PSMD7 (Proteasome 26S subunit, non-ATPase 7) in Gallus gallus

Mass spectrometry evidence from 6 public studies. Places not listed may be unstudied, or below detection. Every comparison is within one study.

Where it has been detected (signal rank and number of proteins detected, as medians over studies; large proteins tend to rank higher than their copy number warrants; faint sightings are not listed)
- chondrogenic micromass culture	#340 of 5900 (1 study)
- DT40 cells	#370 of 5100 (2 studies, 230 to 500)
- brain	#750 of 6300 (1 study)
- midbrain	#1000 of 5800 (1 study)
- liver	#1200 of 5300 (1 study)

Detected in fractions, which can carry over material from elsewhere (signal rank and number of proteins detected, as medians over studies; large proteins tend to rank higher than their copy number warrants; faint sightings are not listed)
- DT40 cells, chromatin	#1200 of 4200 (1 study)